## Eif3e – Eukaryotic translation initiation factor 3 subunit E in Mus musculus [P60229] (entries 1 to 231 of 462)

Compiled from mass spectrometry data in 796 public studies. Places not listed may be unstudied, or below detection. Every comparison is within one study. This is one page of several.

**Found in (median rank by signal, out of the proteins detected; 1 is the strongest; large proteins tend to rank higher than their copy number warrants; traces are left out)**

cardiac outflow tract; rank 130 of 6200 (1 study)
activated CD4+ T cells; rank 160 of 4600 (2 studies, 150 to 160)
somites; rank 300 of 7500 (1 study)
head; rank 270 of 5800 (1 study)
reticulocytes; rank 170 of 2000 (1 study)
anterior presomitic mesoderm; rank 340 of 7500 (1 study)
MEF cells; rank 280 of 5100 (1 study)
Th2 cells; rank 340 of 7200 (2 studies, 220 to 470)
neocortex; rank 290 of 5100 (1 study)
BMA3.1A7 cells; rank 310 of 5500 (1 study)
Ba/F3 cells; rank 300 of 4900 (3 studies, 270 to 360)
cytotoxic T cells; rank 360 of 6600 (5 studies, 120 to 650)
B16-F10 cells; rank 390 of 7400 (1 study)
gastruloids; rank 330 of 5000 (1 study)
leukemia stem cells; rank 380 of 6100 (2 studies, 250 to 500)
NSC-34 cells; rank 390 of 6300 (1 study)
KPK cells; rank 300 of 3700 (1 study)
activated B cells; rank 440 of 7800 (2 studies, 360 to 520)
activated splenocytes; rank 360 of 5000 (1 study)
lens fiber cells; rank 240 of 2300 (1 study)
posterior presomitic mesoderm; rank 440 of 7400 (1 study)
tenocytes; rank 420 of 6200 (1 study)
CLU177 cells; rank 340 of 4100 (1 study)
Paneth cells (Mus musculus with Salmonella enterica); rank 360 of 4600 (1 study)
iKras PDAC cells; rank 390 of 5100 (1 study)
lacrimal gland; rank 210 of 1500 (1 study)
pancreas; rank 390 of 4800 (4 studies, 270 to 700)
Paneth cells; rank 380 of 4600 (1 study)
tail tendon; rank 270 of 2300 (1 study)
embryo head; rank 490 of 7400 (1 study)
retinal progenitor cells; rank 400 of 4700 (1 study)
C2C12 cells; rank 450 of 6100 (2 studies, 440 to 460)
bone marrow inflammatory monocytes; rank 480 of 6700 (1 study)
J774A.1 cells; rank 450 of 5900 (1 study)
Pfa1 cells; rank 370 of 4100 (1 study)
lung adenocarcinoma cells; rank 440 of 5500 (1 study)
T-cell blasts; rank 380 of 4100 (1 study)
N9 microglia; rank 470 of 6300 (1 study)
blood progenitor cells; rank 550 of 8300 (1 study)
muscle satellite cells; rank 310 of 2700 (1 study)
kidney medullary cells; rank 400 of 4200 (1 study)
pancreatic epithelial cells; rank 450 of 5400 (1 study)
thymus; rank 550 of 7800 (3 studies, 470 to 590)
MutuDC cells; rank 500 of 6400 (1 study)
ML-1 cells; rank 540 of 7000 (1 study)
fibroblasts; rank 520 of 6400 (2 studies, 450 to 590)
RAW264.7 cells (Mus musculus with Streptococcus suis); rank 350 of 2800 (1 study)
glomeruli; rank 650 of 9700 (1 study)
neural stem cells; rank 400 of 3600 (4 studies, 360 to 1000)
lens; rank 370 of 3100 (2 studies, 250 to 490)
MPC3 cells; rank 340 of 2500 (1 study)
LM3 cells; rank 520 of 5800 (1 study)
embryonic stem cells; rank 480 of 4900 (26 studies, middle half 390 to 680)
AML12 cells; rank 440 of 4100 (3 studies, 390 to 570)
ileum; rank 550 of 6100 (1 study)
ovary; rank 590 of 6900 (2 studies, 560 to 610)
pluripotent stem cells; rank 600 of 7000 (1 study)
pancreatic cancer organoids; rank 510 of 5100 (1 study)
AML cells; rank 540 of 5600 (1 study)
KP-1 cells; rank 430 of 3600 (1 study)
forebrain excitatory neurons; rank 490 of 4700 (1 study)
mIMCD-3 cells; rank 520 of 5100 (2 studies, 440 to 600)
small cell lung cancer cells; rank 560 of 5700 (1 study)
B16 cells; rank 560 of 5600 (1 study)
submandibular gland; rank 460 of 3900 (1 study)
CD8+ T cells; rank 620 of 6500 (15 studies, middle half 360 to 730)
lymph node T cells; rank 640 of 7000 (1 study)
lung tumor-derived cells; rank 330 of 1800 (1 study)
embryonic fibroblasts; rank 540 of 4800 (26 studies, middle half 390 to 680)
NIH-3T3 cells; rank 520 of 4600 (8 studies, middle half 370 to 720)
splenic CD4+ T cells; rank 320 of 1700 (1 study)
neural progenitor cells; rank 380 of 2400 (3 studies, 340 to 610)
blastocyst; rank 510 of 4200 (5 studies, 460 to 630)
inhibitory forebrain neurons; rank 480 of 3800 (1 study)
NCU10K cells; rank 470 of 3600 (1 study)
BV-2 cells; rank 620 of 6000 (5 studies, 440 to 930)
RIL-175 cells; rank 350 of 1900 (1 study)
RAW264.7 cells; rank 560 of 4900 (5 studies, 470 to 750)
preosteoclasts; rank 600 of 5600 (1 study)
hepatocellular carcinoma tumor; rank 270 of 1100 (1 study)
spleen; rank 650 of 6300 (12 studies, middle half 610 to 880)
kidney glomerulus; rank 770 of 8800 (1 study)
Hoxb8 progenitor cells; rank 580 of 4800 (1 study)
dorsal root ganglion; rank 740 of 7900 (3 studies, 550 to 840)
CD4+ T cells; rank 680 of 6600 (8 studies, middle half 540 to 740)
CGR8 cells; rank 660 of 6000 (1 study)
pericytes; rank 610 of 5000 (1 study)
spinal cord neural stem cells; rank 630 of 5400 (1 study)
pre-B cells; rank 480 of 3000 (2 studies, 300 to 650)
bEnd.3 cells; rank 640 of 5300 (2 studies, 490 to 790)
primary myoblasts; rank 620 of 5000 (2 studies, 520 to 730)
LLC cells; rank 650 of 5500 (1 study)
Neuro-2a cells; rank 640 of 5200 (4 studies, 470 to 920)
distal colon; rank 680 of 6000 (1 study)
spleen T cells; rank 510 of 3300 (1 study)
Pfa1 embryonic fibroblasts; rank 390 of 1900 (1 study)
primary neurons; rank 860 of 9200 (1 study)
nucleus pulposus; rank 590 of 4300 (1 study)
cultured microglia; rank 760 of 7000 (1 study)
E0771 cells; rank 710 of 6000 (1 study)
forearm bone; rank 740 of 6400 (1 study)
spinal cord macrophages; rank 850 of 8400 (1 study)
B cells; rank 730 of 6000 (3 studies, 690 to 1600)
osteoclasts; rank 550 of 3400 (1 study)
proximal colon; rank 730 of 5900 (1 study)
T cells; rank 680 of 5100 (4 studies, 400 to 1000)
CT26 cells; rank 440 of 2100 (1 study)
bone marrow pro/pre-B cells; rank 620 of 4200 (1 study)
naive CD4+ T cells; rank 560 of 3500 (4 studies, 350 to 1400)
preCFU-E bone marrow progenitors; rank 640 of 4400 (1 study)
calvaria; rank 650 of 4600 (1 study)
colon (Mus musculus with Citrobacter rodentium); rank 660 of 4700 (1 study)
paw skin; rank 810 of 6900 (2 studies, 640 to 980)
cortical cultures (Mus musculus with Human alphaherpesvirus 1); rank 630 of 4100 (1 study)
peritoneal exudate cells; rank 680 of 4700 (1 study)
IMG microglial cells; rank 870 of 7700 (2 studies, 840 to 890)
lymph node fibroblastic reticular cells; rank 520 of 2800 (1 study)
spermatogonia; rank 760 of 5900 (2 studies, 730 to 800)
granulosa cells; rank 560 of 3200 (1 study)
back skin; rank 600 of 3600 (1 study)
bone marrow monocytes; rank 640 of 4100 (1 study)
Th17 cells; rank 680 of 4600 (2 studies, 380 to 970)
spermatocytes; rank 840 of 7000 (1 study)
intestinal organoids; rank 680 of 4600 (3 studies, 640 to 890)
femur; rank 800 of 6200 (1 study)
lung tumor; rank 720 of 5000 (2 studies, 600 to 830)
cortical cultures; rank 660 of 4200 (1 study)
natural killer cells; rank 690 of 4600 (2 studies, 500 to 890)
immortalized macrophages; rank 600 of 3400 (2 studies, 250 to 950)
pancreatic cancer cells; rank 870 of 7100 (1 study)
hematopoietic progenitor cells; rank 840 of 6600 (1 study)
neuroblastoma tumor; rank 940 of 8200 (2 studies, 730 to 1200)
naive CD8+ T cells; rank 710 of 4700 (2 studies, 710 to 720)
pelvis; rank 820 of 6100 (1 study)
bone marrow-derived macrophages; rank 690 of 4300 (12 studies, middle half 590 to 800)
skin fibroblasts; rank 770 of 5400 (1 study)
hepatocytes; rank 740 of 4900 (4 studies, 460 to 1800)
pancreatic islets; rank 800 of 5700 (6 studies, 520 to 990)
midbrain; rank 760 of 5100 (1 study)
gastric epithelial cells; rank 720 of 4400 (1 study)
spleen B cells; rank 840 of 5900 (2 studies, 830 to 850)
cancer-associated fibroblasts; rank 820 of 5500 (1 study)
podocytes; rank 810 of 5500 (2 studies, 650 to 980)
forebrain; rank 960 of 7600 (1 study)
macrophages; rank 820 of 5500 (2 studies, 760 to 880)
cortical astrocytes; rank 700 of 3900 (2 studies, 660 to 740)
preMegE bone marrow progenitors; rank 730 of 4200 (1 study)
cortical neurons (Mus musculus with West Nile virus); rank 790 of 4800 (1 study)
bone marrow; rank 590 of 2600 (5 studies, 420 to 800)
stomach; rank 1000 of 7700 (3 studies, 870 to 1000)
alveolar type 2 cells; rank 720 of 3700 (1 study)
MH22a cells; rank 940 of 6300 (1 study)
testis; rank 880 of 5500 (8 studies, middle half 840 to 970)
C2C12 myotubes; rank 730 of 3700 (4 studies, 580 to 900)
peritoneal mast cells; rank 820 of 4700 (1 study)
forepaw; rank 710 of 3500 (1 study)
hepatoma cells; rank 1200 of 8600 (1 study)
spinal cord stem cell cultures; rank 880 of 4900 (1 study)
peritoneal macrophages; rank 1000 of 6800 (1 study)
jejunum; rank 850 of 4500 (4 studies, 660 to 1200)
γδT17 cells; rank 990 of 6100 (1 study)
mammary tumor cells; rank 670 of 2800 (2 studies, 480 to 860)
blood myeloid cells; rank 990 of 6000 (1 study)
embryonic cerebral cortex; rank 1000 of 6200 (2 studies, 600 to 1400)
lung fibroblasts; rank 1100 of 7100 (1 study)
reprogrammed hepatocytes; rank 800 of 3800 (1 study)
morula; rank 650 of 2400 (4 studies, 600 to 780)
lung neutrophils; rank 840 of 4000 (2 studies, 730 to 950)
kidney tubules; rank 1000 of 6100 (2 studies, 800 to 1300)
cortical neurons; rank 960 of 5200 (8 studies, middle half 660 to 1400)
hippocampal neurons; rank 1100 of 7300 (2 studies, 1000 to 1300)
hematopoietic stem cells; rank 520 of 1500 (3 studies, 460 to 890)
sublingual gland; rank 840 of 3900 (1 study)
alveolar macrophages; rank 870 of 4000 (1 study)
heart infarct border zone; rank 750 of 2900 (1 study)
bone marrow-derived dendritic cells (Mus musculus with Murine coronavirus); rank 700 of 2600 (1 study)
monocytic MDSCs; rank 600 of 1900 (1 study)
thoracic aorta; rank 1300 of 7900 (1 study)
Hoxb8-derived macrophages; rank 1000 of 5100 (2 studies, 770 to 1300)
aortic arch; rank 580 of 1700 (1 study)
marginal zone B cells; rank 1000 of 4900 (1 study)
splenic marginal zone B cells; rank 1000 of 4900 (1 study)
bone marrow-derived dendritic cells; rank 780 of 2900 (2 studies, 760 to 800)
activated T cells; rank 700 of 2300 (1 study)
colon; rank 850 of 3300 (12 studies, middle half 810 to 1100)
muscle stem cells; rank 1100 of 5900 (2 studies, 1000 to 1200)
MIN6 cells; rank 1100 of 5600 (2 studies, 250 to 2000)
large intestine; rank 1300 of 7300 (1 study)
blood basophils; rank 910 of 3700 (1 study)
mini-oocytes; rank 1200 of 6000 (1 study)
round spermatids; rank 1200 of 6100 (2 studies, 880 to 1500)
intestinal epithelial cells; rank 1300 of 7300 (1 study)
lung; rank 1200 of 5700 (19 studies, middle half 910 to 1300)
bone marrow-derived macrophages (Mus musculus with Mycobacterium avium); rank 710 of 2100 (1 study)
soleus muscle; rank 1100 of 4800 (5 studies, 960 to 1600)
EpH4 cells; rank 660 of 1800 (1 study)
calvarial osteoblasts; rank 1100 of 4800 (1 study)
cortical projection neurons; rank 590 of 1400 (1 study)
Hoxb8-derived neutrophils; rank 980 of 3900 (1 study)
diaphragm; rank 1200 of 6100 (1 study)
skin; rank 810 of 2600 (4 studies, 640 to 1200)
embryo; rank 1200 of 5400 (2 studies, 300 to 2000)
liver sinusoidal endothelial cells; rank 1300 of 6500 (1 study)
Hepa 1-6 cells; rank 1300 of 6100 (2 studies, 900 to 1600)
peripheral nerve; rank 870 of 2900 (1 study)
bone marrow neutrophils; rank 990 of 3700 (4 studies, 220 to 1200)
kidney; rank 1200 of 5100 (25 studies, middle half 980 to 1300)
subcutaneous adipose tissue; rank 1300 of 6200 (2 studies, 1100 to 1400)
colon epithelium (Mus musculus with Citrobacter rodentium); rank 1300 of 6300 (1 study)
gonadal white adipocytes; rank 1400 of 7600 (1 study)
cornea; rank 490 of 880 (1 study)
microglia; rank 1300 of 5600 (10 studies, middle half 1100 to 1400)
liver; rank 1200 of 4800 (85 studies, middle half 970 to 1300)
C2C12 myoblasts; rank 700 of 1700 (1 study)
thalamus; rank 1600 of 8800 (1 study)
mesangial cells; rank 1000 of 3500 (1 study)
splenic red pulp macrophages; rank 1400 of 6400 (1 study)
neural retina; rank 1400 of 6200 (2 studies, 1200 to 1500)
ear dermis; rank 770 of 2000 (1 study)
visceral adipose tissue; rank 1400 of 6300 (2 studies, 1200 to 1600)
glomerular endothelial cells; rank 1100 of 4000 (1 study)
GT1-7 cells; rank 1100 of 3700 (1 study)
immortalized bone marrow-derived macrophages; rank 1200 of 4300 (4 studies, 220 to 2100)
sciatic nerve; rank 1300 of 5500 (6 studies, 500 to 2100)
Y1 cells; rank 1100 of 3400 (1 study)
3T3-L1 adipocytes; rank 1000 of 3000 (1 study)
colon epithelial cells; rank 1300 of 4700 (5 studies, 350 to 1800)
astrocytes; rank 1500 of 6800 (2 studies, 1200 to 1800)
right atrium; rank 1400 of 5500 (2 studies, 860 to 1900)
rectus femoris muscle; rank 970 of 2700 (1 study)
cornea (Mus musculus with Homo sapiens); rank 540 of 830 (1 study)